# At2g21820 (At2g21820) in Arabidopsis thaliana

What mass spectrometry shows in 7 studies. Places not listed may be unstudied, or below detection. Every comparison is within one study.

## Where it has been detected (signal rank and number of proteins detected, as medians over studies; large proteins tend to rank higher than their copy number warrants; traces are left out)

* dry seed  rank 170 of 2800 (1 study)
* seed  rank 1500 of 7800 (1 study)

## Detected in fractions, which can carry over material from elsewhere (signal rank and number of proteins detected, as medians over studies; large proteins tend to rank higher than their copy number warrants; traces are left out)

* seed, heat-stable proteome  rank 31 of 250 (1 study)
* germinating seed, heat-stable proteome  rank 47 of 490 (1 study)
* seedling, heat-stable proteome  rank 110 of 650 (1 study)
* hypocotyl, cytosol  rank 760 of 2900 (1 study)
* seed, monosomes  rank 1500 of 5900 (1 study)

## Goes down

* whole seedlings of Arabidopsis thaliana Col-0 grown 3 days in the dark | 24 h white light vs 0 h (etiolated) | 1.9x (n=3)
* whole seedlings of Arabidopsis thaliana Col-0 grown 3 days in the dark | 48 h white light vs 0 h (etiolated) | 3.3x (n=3)
* whole seedlings of Arabidopsis thaliana Col-0 grown 3 days in the dark | 72 h white light vs 0 h (etiolated) | 4.5x (n=3)
* whole seedlings of Arabidopsis thaliana Col-0 grown 3 days in the dark | 96 h white light vs 0 h (etiolated) | 5.3x (n=3)
* 3-day-old Arabidopsis thaliana seedlings | bpg2 mutant with heterozygous uS10c deletion vs wild type | 2.4x (n=3)